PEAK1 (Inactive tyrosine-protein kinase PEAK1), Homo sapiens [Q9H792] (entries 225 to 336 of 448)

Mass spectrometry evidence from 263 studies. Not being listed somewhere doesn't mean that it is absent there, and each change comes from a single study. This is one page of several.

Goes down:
day 11 of differentiation vs day 0 iPSCs, in human Ff-I01 iPSCs differentiated into hepatocyte-like cells in 2D culture: 2× (n=3)
chronic BRAF-inhibitor resistant vs parental, both DMSO-treated, in human K029A melanoma cells: 2.1× (n=3)
differentiation day 3 (72 h) vs proliferating myoblasts (day -1), in immortalized human KM155C25 skeletal muscle satellite cells: 1.4× (n=3)
differentiation day 4 (96 h) vs proliferating myoblasts (day -1), in immortalized human KM155C25 skeletal muscle satellite cells: 1.5× (n=3)
lung tumor vs normal tumor-adjacent tissue, in lung tissue of non-small cell lung cancer patients: 1.6× (n=25)
IGF1 supplementation vs none, day 5 of differentiation, in primary human myotubes differentiated in culture from skeletal muscle myoblasts in serum-free medium: 1.6× (n=4)
IGF1 supplementation vs none, day 8 of differentiation, in primary human myotubes differentiated in culture from skeletal muscle myoblasts in serum-free medium: 1.5× (n=4)
IGF1 supplementation vs none, day 9 of differentiation, in primary human myotubes differentiated in culture from skeletal muscle myoblasts in serum-free medium: 2× (n=4)
day 3 vs day 0 of neuronal induction, 2D culture, in human ReNcell neural stem cells differentiated into neurons: 1.6× (n=2)
day 3 vs day 0 of neuronal induction, 3D culture, in human ReNcell neural stem cells differentiated into neurons: 2.1× (n=2)
day 8 vs day 0 of neuronal induction, 3D culture, in human ReNcell neural stem cells differentiated into neurons: 1.6× (n=2)
day 18 vs day 0 of neuronal induction, 3D culture, in human ReNcell neural stem cells differentiated into neurons: 1.7× (n=2)
4 days vs 0 min of differentiation, in human pluripotent stem cells differentiating into cerebral organoids: 1.4× (n=4)

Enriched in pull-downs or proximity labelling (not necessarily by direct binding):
CAR-BirA BioID vs control construct, in streptavidin pull-downs from human 16HBE bronchial epithelial cells: quantified only in CAR-BirA (n=4)
wild-type KRAS PhastID pull-down vs no-bait control, in PhastID proximity-labeling streptavidin pull-downs from human A549 cells: 29× (n=3)
KRAS G12C PhastID pull-down vs no-bait control, in PhastID proximity-labeling streptavidin pull-downs from human A549 cells: 29× (n=3)
KRAS G12D PhastID pull-down vs no-bait control, in PhastID proximity-labeling streptavidin pull-downs from human A549 cells: 19× (n=3)
KRAS G12V PhastID pull-down vs no-bait control, in PhastID proximity-labeling streptavidin pull-downs from human A549 cells: 7.6× (n=3)
CD9-TurboID vs cytosolic TurboID, 30 min biotin, in streptavidin pull-downs of biotinylated proteins from CD9-knockout human A549 lung epithelial cells: quantified only in CD9 uninfected 30 min (n=3)
CD9-TurboID vs cytosolic TurboID, 60 min biotin, in streptavidin pull-downs of biotinylated proteins from CD9-knockout human A549 lung epithelial cells: quantified only in CD9 uninfected 60 min (n=3)
CD9-TurboID vs cytosolic TurboID, 240 min biotin, in streptavidin pull-downs of biotinylated proteins from CD9-knockout human A549 lung epithelial cells: quantified only in CD9 uninfected 240 min (n=3)
V5-CT45 pull-down vs V5 alone, in anti-V5 pull-downs from human COV318 ovarian cancer cells: quantified only in COV318 V5-CT45 (n=3)
PLK1-3HA pull-down vs control pull-down, in anti-HA pull-downs from human cultured cells arrested in mitosis with nocodazole and treated with BI-2536: quantified only in PLK1-3HA (n=6)
PIH1D1 BioID vs EGFP BioID, with FBS, in streptavidin pull-downs of BioID-labelled proteins from human Flp-In T-REx 293 cells: 5.2× (n=3)
PIH1D1 BioID vs EGFP BioID, starvation, in streptavidin pull-downs of BioID-labelled proteins from human Flp-In T-REx 293 cells: 3.2× (n=3)
PP1alpha pull-down vs GFP alone, in Strep-Tactin pull-downs from human HEK293 Flp-In T-REx cells stably expressing Strep-HA tagged bait proteins: 72× (n=3)
AXL-BirA-HA pull-down vs BirA-HA alone, both stimulated with GAS6, in BioID streptavidin pull-downs from human HEK293 cells: quantified only in AXL bait GAS6 (n=3)
EPHB6-BirA*-FLAG pull-down vs YFP-BirA*-FLAG control, in streptavidin pull-downs from human Flp-In T-REx HEK293 cells expressing BirA* fusion proteins, treated with tetracycline and biotin: quantified only in EPHB6 bait (n=3)
EPOP C-terminal mutant pull-down vs GFP alone, in anti-FLAG pull-downs from human HEK293 cells stably expressing FLAG-HA-EPOP vs anti-FLAG pull-downs from human HEK293 cells stably expressing FLAG-HA-GFP: quantified only in EPOP Cterm mutant (n=4)
miniTurbo-CSNK1G1 (30 min biotin) vs miniTurbo-V5 alone (60 min biotin), in streptavidin pull-downs from human HEK293T cells: quantified only in CK1γ1 bait (n=3)
miniTurbo-CSNK1G2 (30 min biotin) vs miniTurbo-V5 alone (60 min biotin), in streptavidin pull-downs from human HEK293T cells: quantified only in CK1γ2 bait (n=3)
miniTurbo-CSNK1G3 (30 min biotin) vs miniTurbo-V5 alone (60 min biotin), in streptavidin pull-downs from human HEK293T cells: quantified only in CK1γ3 bait (n=3)
TRMT112-BirA* pull-down vs BirA* alone, in BioID streptavidin pull-downs from human HEK293T cells: 3.1× (n=5)
EPHA2-BirA*-FLAG BioID vs YFP-BirA*-FLAG control, in streptavidin pull-downs from human HEK293 T-REx cells expressing BirA*-FLAG fusions, induced with tetracycline and treated with biotin: quantified only in EPHA2 BioID (n=3)
PRICKLE2 miniTurboID vs miniTurboID alone, in streptavidin pull-downs of biotinylated proteins from human HEK293 T-REx cells expressing miniTurboID-V5: 3.1× (n=5)
anti-AAK1 IP from wild-type vs AAK1 knockout cells, in anti-AAK1 immunoprecipitates from human hTERT RPE1 cells: 4.3× (n=4)
BirA-TAZ pull-down vs BirA empty, in streptavidin BioID pull-downs from human LX-2 hepatic stellate cells: 3.7× (n=3)
HA-PEAK3 pull-down vs empty vector pull-down, no EGF, in anti-HA pull-downs from human MCF-10A cells: quantified only in PEAK3 no EGF (n=3)
HA-PEAK3 pull-down vs empty vector pull-down, both with EGF for 5 min, in anti-HA pull-downs from human MCF-10A cells: quantified only in PEAK3 EGF (n=3)
TYK2-TurboID vs TurboID-GFP-NES, no IFN-α2, in streptavidin pull-downs of biotinylated proteins from human MRC-5/hTERT lung fibroblasts expressing TurboID fusions: 3.7× (n=3)
TYK2-TurboID vs TurboID-GFP-NES, both with IFN-α2 for 20 min, in streptavidin pull-downs of biotinylated proteins from human MRC-5/hTERT lung fibroblasts expressing TurboID fusions: 2.3× (n=3)
BirA-KINDLIN3 vs wild type, both with biotin, in streptavidin pull-downs from human NB4 promyelocytic leukemia cells differentiated with ATRA for 7 days: quantified only in BirA-KINDLIN3 + biotin (n=3)
V5-CT45 pull-down vs V5 alone, in anti-V5 pull-downs from human OVCAR5 ovarian cancer cells: quantified only in OVCAR5 V5-CT45 (n=3)
TurboID-TRIM52 pull-down vs TurboID-EGFP pull-down, both untreated, in streptavidin pull-downs of biotinylated proteins from human RKO cells expressing TurboID-TRIM52 vs streptavidin pull-downs of biotinylated proteins from human RKO cells expressing TurboID-EGFP: 2.9× (n=3)
miniTurbo-mCherry-p62 proximity labelling vs mCherry-p62 without miniTurbo, in streptavidin pull-downs of biotinylated proteins from human RPE1 cells stably expressing mCherry-p62: 2.2× (n=4)

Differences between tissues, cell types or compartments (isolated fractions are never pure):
late vs early endosomes, infected without amphotericin B, in Homo sapiens A549 cells: 2.4× lower (n=3)
density fraction 7 (mitochondria-enriched EVs) vs fraction 4 (endo-lysosomal-enriched EVs), in extracellular vesicles isolated by density gradient from postmortem brain tissue of individuals with Alzheimer's disease: 4.7× lower (n=8)
fibroblasts vs iPSCs, in Homo sapiens: 2.3× higher (n=3)
foreskin fibroblasts vs H9 embryonic stem cells, in Homo sapiens: 2.4× higher (n=3)
foreskin fibroblasts vs HS980 embryonic stem cells, in Homo sapiens: 2.5× higher (n=3)
nuclear vs cytoplasmic fraction, mock-infected, in Homo sapiens foreskin fibroblasts: 1.9× higher (n=3)
HT-29 cells vs iPSCs, in Homo sapiens: 1.4× higher (n=3)
HUVECs vs iPSCs, in Homo sapiens: 3.9× higher (n=3)
RKO cells vs iPSCs, in Homo sapiens: 1.5× lower (n=3)

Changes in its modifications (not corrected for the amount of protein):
S1001 phosphorylation (Q9H792): 10% serum (10 min) vs untreated, in human cardiac myocytes (HCM) in culture: 2.6× lower (n=4)
S1033 and/or S1035 phosphorylation (Q9H792): DYRK1A(WT)-SFB overexpression vs parental, in human RPE-1 retinal pigment epithelial cells: 2.8× higher (n=4)
S1033 and/or S1035 phosphorylation (Q9H792): kinase-dead DYRK1A(K188R)-SFB vs wild-type DYRK1A-SFB overexpression, in human RPE-1 retinal pigment epithelial cells: 3.1× lower (n=4)
S1035 phosphorylation (Q9H792): 2 µM rosiglitazone vs solvent control, in differentiated human SGBS adipocytes at day 12: 1.8× lower (n=4)
S1035 phosphorylation (Q9H792): differentiated adipocytes (solvent) vs preadipocytes, in differentiated human SGBS adipocytes at day 12 vs human SGBS preadipocytes: 1.9× higher (n=4)
S1036 phosphorylation (Q9H792): 10% serum (10 min) vs untreated, in human cardiac myocytes (HCM) in culture: 1.7× lower (n=4)
S1036 phosphorylation (Q9H792): 10% serum (10 min) vs untreated, in human DLD-1 cells: 2.2× lower (n=4)
S1036 phosphorylation (Q9H792): advanced heart failure vs non-failing control, in left ventricle myocardium of adult humans: 1.6× higher (n=8)
S1036 phosphorylation (Q9H792): activation for 6 h vs unstimulated, in human Jurkat T cells: 1.7× higher (n=3)
S1036 phosphorylation (Q9H792): cisplatin for 24 h vs untreated, V5-CT45 cells, in human OVCAR5 ovarian cancer cells: 6.5× higher (n=4)
S1036 phosphorylation (Q9H792): ZNF217 knockout vs wild type, in human RC-K8 lymphoma cell clones: 2.2× higher (n=4)
S1036 phosphorylation (Q9H792): SCF (8 min) vs untreated, in human skin-derived mast cells cultured from skin: 1.8× lower (n=3)
S1036 phosphorylation (Q9H792): SCF (30 min) vs untreated, in human skin-derived mast cells cultured from skin: 2.3× lower (n=3)
S1036 phosphorylation (Q9H792): SCF (8 min) vs untreated, in human skin-derived mast cells cultured from foreskin tissue: 1.8× lower (n=3)
S1036 phosphorylation (Q9H792): SCF (30 min) vs untreated, in human skin-derived mast cells cultured from foreskin tissue: 2.3× lower (n=3)
S1036 phosphorylation (Q9H792): MRTX1257 (72 h) vs DMSO, in human SW837 colorectal cancer cells: 1.3× higher (n=4)
S1081 phosphorylation (Q9H792): 10% serum (10 min) vs untreated, in human cardiac myocytes (HCM) in culture: 1.9× lower (n=4)
S1081 phosphorylation (Q9H792): 10% serum (10 min) vs untreated, in human ML-1 cells: 3.4× lower (n=4)
S1148 phosphorylation (Q9H792): 2 µM rosiglitazone vs solvent control, in differentiated human SGBS adipocytes at day 12: 3.2× lower (n=4)
S1148 phosphorylation (Q9H792): differentiated adipocytes (solvent) vs preadipocytes, in differentiated human SGBS adipocytes at day 12 vs human SGBS preadipocytes: 3.9× higher (n=4)
S1217 phosphorylation (Q9H792): HBSS starvation (1 h) vs fed DMEM, in human A549 cells: 1.8× lower (n=6)
S1217 phosphorylation (Q9H792): 10% serum (10 min) vs untreated, in human cardiac myocytes (HCM) in culture: 2.5× lower (n=4)
S1217 phosphorylation (Q9H792): MRTX1257 (24 h) vs DMSO, in human NCI-H358 lung cancer cells: 1.4× higher (n=4)
S1217 phosphorylation (Q9H792): MRTX1257 (72 h) vs DMSO, in human NCI-H358 lung cancer cells: 1.7× higher (n=4)
S1217 phosphorylation (Q9H792): Salmonella infection (30 min) vs uninfected, in human HCT116 cells: 3.5× lower (n=3)
S1217 phosphorylation (Q9H792): Salmonella infection for 2 h vs 30 min, in human HCT116 cells: 2.1× higher (n=3)
S1217 phosphorylation (Q9H792): calcium ionophore-derived EVs (30 min) vs PBS, in human HMEC-1 microvascular endothelial cells: 1.7× lower (n=3)
S1217 phosphorylation (Q9H792): okadaic acid vs untreated, in human retinal pigment epithelial cells: 2.8× higher (n=3)
S1217 phosphorylation (Q9H792): 2 µM rosiglitazone vs solvent control, in differentiated human SGBS adipocytes at day 12: 3.5× lower (n=4)
S1217 phosphorylation (Q9H792): differentiated adipocytes (solvent) vs preadipocytes, in differentiated human SGBS adipocytes at day 12 vs human SGBS preadipocytes: 4.2× higher (n=4)
S1217 phosphorylation (Q9H792): 4 days vs 0 min of differentiation, in human pluripotent stem cells differentiating into cerebral organoids: 1.5× lower (n=4)
S1217 phosphorylation (Q9H792): 10 µM ALGERNON (72 h) vs untreated, in human U251 glioblastoma cells: 2.9× lower (n=4)
S1230 phosphorylation (Q9H792): 10% serum (10 min) vs untreated, in human cardiac myocytes (HCM) in culture: 23× lower (n=4)
S1234 phosphorylation (Q9H792): 10% serum (10 min) vs untreated, in human cardiac myocytes (HCM) in culture: 1.8× lower (n=4)
S1234 phosphorylation (Q9H792): 10% serum (10 min) vs untreated, in human ML-1 cells: 1.8× lower (n=4)
S1248 phosphorylation (Q9H792): 10% serum (10 min) vs untreated, in human ML-1 cells: 1.6× higher (n=4)
S1250 phosphorylation (Q9H792): 10% serum (10 min) vs untreated, in human cardiac myocytes (HCM) in culture: 1.7× lower (n=4)
S1250 phosphorylation (Q9H792): DYRK1A(WT)-SFB overexpression vs parental, in human RPE-1 retinal pigment epithelial cells: 2× higher (n=4)
S1250 phosphorylation (Q9H792): kinase-dead DYRK1A(K188R)-SFB vs wild-type DYRK1A-SFB overexpression, in human RPE-1 retinal pigment epithelial cells: 2× lower (n=4)
S1253 phosphorylation (Q9H792): 10% serum (10 min) vs untreated, in human cardiac myocytes (HCM) in culture: 9.3× lower (n=4)
S1374 phosphorylation (Q9H792): DYRK1A(WT)-SFB overexpression vs parental, in human RPE-1 retinal pigment epithelial cells: 2.3× higher (n=4)
S1374 phosphorylation (Q9H792): kinase-dead DYRK1A(K188R)-SFB vs wild-type DYRK1A-SFB overexpression, in human RPE-1 retinal pigment epithelial cells: 2.2× lower (n=4)
S214 phosphorylation (Q9H792): DYRK1B-SFB overexpression (doxycycline, 36 h) vs DYRK1B control line, in human RPE1 epithelial cells: 1.8× higher (n=2)
S214 phosphorylation (Q9H792): DYRK1A(WT)-SFB overexpression vs parental, in human RPE-1 retinal pigment epithelial cells: 2.1× higher (n=4)
S214 phosphorylation (Q9H792): kinase-dead DYRK1A(K188R)-SFB vs wild-type DYRK1A-SFB overexpression, in human RPE-1 retinal pigment epithelial cells: 2.1× lower (n=4)
S281 phosphorylation (Q9H792): MRTX1257 (72 h) vs DMSO, in human NCI-H358 lung cancer cells: 1.7× higher (n=4)
S281 phosphorylation (Q9H792): cisplatin for 24 h vs untreated, V5 control cells, in human OVCAR5 ovarian cancer cells: 1.9× lower (n=4)
S281 phosphorylation (Q9H792): okadaic acid vs untreated, in human retinal pigment epithelial cells: 1.3× lower (n=3)
S281 phosphorylation (Q9H792): DYRK1A(WT)-SFB overexpression vs parental, in human RPE-1 retinal pigment epithelial cells: 1.7× higher (n=4)
S281 phosphorylation (Q9H792): kinase-dead DYRK1A(K188R)-SFB vs wild-type DYRK1A-SFB overexpression, in human RPE-1 retinal pigment epithelial cells: 1.9× lower (n=4)
S281 phosphorylation (Q9H792): differentiated adipocytes (solvent) vs preadipocytes, in differentiated human SGBS adipocytes at day 12 vs human SGBS preadipocytes: quantified only in preadipocytes (n=4)
S281 phosphorylation (Q9H792): 4 days vs 0 min of differentiation, in human pluripotent stem cells differentiating into cerebral organoids: 1.4× lower (n=4)
S370 phosphorylation (Q9H792): DYRK1B-SFB overexpression (doxycycline, 36 h) vs DYRK1B control line, in human RPE1 epithelial cells: 1.3× higher (n=2)
S389 phosphorylation (Q9H792): monkeypox virus infection (24 h) vs mock, in human foreskin fibroblast HFF-1 cells: 2.4× higher (n=5)
S389 phosphorylation (Q9H792): DYRK1B-SFB overexpression (doxycycline, 36 h) vs DYRK1B control line, in human RPE1 epithelial cells: 1.4× higher (n=2)
S495 phosphorylation (Q9H792): 10% serum (10 min) vs untreated, in human BT-474 cells: 4.8× higher (n=4)
S495 phosphorylation (Q9H792): 10% serum (10 min) vs untreated, in human cardiac myocytes (HCM) in culture: 2.8× higher (n=4)
S495 phosphorylation (Q9H792): 10% serum (10 min) vs untreated, in human ML-1 cells: 1.5× higher (n=4)